Os05g0415700, Beta-hexosaminidase in Oryza sativa [A0A0P0WMD4]

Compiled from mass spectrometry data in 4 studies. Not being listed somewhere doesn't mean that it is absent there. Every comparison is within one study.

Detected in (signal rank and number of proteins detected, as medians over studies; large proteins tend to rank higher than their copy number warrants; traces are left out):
• leaf  #980 of 7500 (3 studies, 620 to 3300)
• seed  #940 of 6000 (1 study)
• shoot  #850 of 4300 (1 study)
• shoot (Oryza sativa with Rhizoctonia solani)  #990 of 4300 (1 study)

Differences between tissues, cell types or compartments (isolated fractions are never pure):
• seed vs leaf, in Oryza sativa: 5.4× higher (n=3)